Title: Liver central carbon metabolites in PkmΔDRE mice after repeated TCDD dosing

PkmΔDRE mice lack the dioxin response element in the pyruvate kinase (Pkm) gene, so TCDD cannot induce the PKM2 isoform through the aryl hydrocarbon receptor. Young male mutants were gavaged with 30 µg/kg TCDD or sesame oil every four days for 28 days. Liver polar metabolites covering glycolysis, the TCA cycle, the pentose phosphate pathway and amino acids were then measured.

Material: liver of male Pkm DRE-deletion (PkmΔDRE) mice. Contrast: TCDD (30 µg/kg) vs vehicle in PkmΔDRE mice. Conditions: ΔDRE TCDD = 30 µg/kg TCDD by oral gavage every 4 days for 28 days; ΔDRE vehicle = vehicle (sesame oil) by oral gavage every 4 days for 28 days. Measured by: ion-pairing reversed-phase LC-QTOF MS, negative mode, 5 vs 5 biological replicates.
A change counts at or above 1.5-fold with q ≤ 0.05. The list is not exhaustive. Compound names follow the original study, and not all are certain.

Of 25 compounds tested, 8 were higher and none lower in “ΔDRE TCDD” than in “ΔDRE vehicle”.

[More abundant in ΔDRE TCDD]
metabolite	fold	same_direction_in
Dihydroxyacetone phosphate	7.1x	5/5
Serine	4.4x	5/5
Citric acid	3.3x	5/5
Glycine	2.6x	5/5
Oxaloacetic acid	1.9x	5/5
Glutamine	1.7x	5/5
Glutamic acid	1.7x	5/5
Aspartic acid	1.6x	5/5

Serine and glycine rise strongly, along with glutamine, glutamate and aspartate, pointing to increased amino acid and transamination metabolism. Dihydroxyacetone phosphate is the most increased glycolytic intermediate. The rise in citrate partly reflects unusually low citrate in vehicle-treated mutant livers, since TCDD-treated and wild-type livers have similar levels.